# TMA46 Translation machinery-associated protein 46, Saccharomyces cerevisiae

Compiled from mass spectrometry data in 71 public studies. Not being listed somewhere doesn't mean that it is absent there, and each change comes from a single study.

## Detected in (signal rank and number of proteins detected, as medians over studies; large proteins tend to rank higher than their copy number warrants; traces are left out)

- cultured cells; #1100 of 3300 (62 studies, middle half 820 to 1400)
- colonies; #1700 of 2500 (1 study)

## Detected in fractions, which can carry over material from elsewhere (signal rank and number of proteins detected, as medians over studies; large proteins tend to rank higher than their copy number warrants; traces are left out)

- cultured cells, crude membranes; #210 of 3500 (1 study)
- cultured cells, 78,000 g pellet; #300 of 2800 (1 study)
- cultured cells, ribosomes; #310 of 1900 (1 study)
- cultured cells, 24,000 g pellet; #470 of 3400 (1 study)
- cultured cells, chromatin; #760 of 4300 (2 studies, 720 to 790)
- cultured cells, 12,000 g pellet; #810 of 3600 (1 study)
- cultured cells, insoluble fraction; #720 of 2800 (1 study)
- cultured cells, soluble fraction; #800 of 2700 (1 study)
- cultured cells, 1,000 g pellet; #980 of 3900 (1 study)
- cultured cells, 3,000 g pellet; #1200 of 3900 (1 study)

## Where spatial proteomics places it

- cytosol; yeast cells

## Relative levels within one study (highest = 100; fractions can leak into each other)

- fractions of cultured cells: crude membranes 100, whole 38, ER membranes, Rtn1 immunoisolation 26, carbonate-washed membranes 7
- fractions of cultured cells: 30 kDa filter retentate 100, 100 kDa filter retentate 64, 50 kDa filter retentate 33
- fractions of cultured cells: 78,000 g pellet 100, 24,000 g pellet 64, 1,000 g pellet 40, 12,000 g pellet 40, down to 6,000 g pellet 26

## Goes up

- sucrose gradient fractions of formaldehyde-crosslinked cytoplasmic extracts from Saccharomyces cerevisiae BY4741 cells; 10 mM 3-AT (15 min) vs untreated, monosome fraction: 1.8x (n=4)
- Saccharomyces cerevisiae cells; 2 h recovery vs YPE growth, wild type: 1.8x (n=3)
- Saccharomyces cerevisiae BY4741 yeast cells; spe1 deletion vs wild type, both under 6 h nitrogen starvation: 2.4x (n=4)
- whole cells of Saccharomyces cerevisiae strain BY4741; oleate vs glucose as carbon source: 1.6x (n=4)
- mitochondria isolated from Saccharomyces cerevisiae YPH499 cells; 37 °C vs 23 °C in wild type: 2.1x (n=4)

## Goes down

- wild-type Saccharomyces cerevisiae cells grown in SCD medium; tunicamycin (4 h) vs untreated: 3x (n=4)
- wild-type Saccharomyces cerevisiae cells grown in SCD medium; tunicamycin (4 h) vs untreated, in rpn4 deletion cells: 1.8x (n=4)
- soluble fraction of Saccharomyces cerevisiae cultures; 37 °C for 30 min then recovery at 25 °C vs 25 °C: 1.6x (n=3)
- Saccharomyces cerevisiae cells grown in synthetic complete glucose medium; ups1Δ vs wild type: 1.6x (n=4)
- Saccharomyces cerevisiae cells; 42 °C for 60 min vs 25 °C, Hsf1-depleted Msn2/4-deleted cells: 2.6x (n=3)
- Saccharomyces cerevisiae anchor-away strain cells; 42 °C for 30 min vs 25 °C, control strain: 1.5x (n=3)
- whole-cell homogenate of Saccharomyces cerevisiae (strain SSY122) cells grown in SCD medium; 2 ug/ml tunicamycin (3 h) vs untreated: 1.8x (n=3)
- Saccharomyces cerevisiae cells; ethanol vs glucose as carbon source, wild type: 3x (n=4)
- whole-cell lysates of W303 yeast expressing V5-Pdr3; PSD1 overexpression import stress vs no stress: 1.5x (n=3)

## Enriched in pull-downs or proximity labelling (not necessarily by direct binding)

- Saccharomyces cerevisiae eIF2A-TAP strain with catalytic-dead Xrn1 (D206A), grown in YPGlu medium; eIF2A-TAP pull-down vs total lysate input: 13x (n=6)

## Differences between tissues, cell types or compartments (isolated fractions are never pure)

- Saccharomyces cerevisiae cells expressing Elo3 bait grown in SCD complete medium; Elo3-isolated ER membranes vs whole cell lysate: 3.6x lower (n=3)
- Saccharomyces cerevisiae cells expressing Rtn1 bait grown in SCD complete medium; Rtn1-isolated ER membranes vs whole cell lysate: 3.3x lower (n=3)

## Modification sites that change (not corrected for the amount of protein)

- S130 phosphorylation (Q12000): Saccharomyces cerevisiae cells grown in SD medium; heat shock vs exponential growth, both untreated: 8.2x higher (n=3)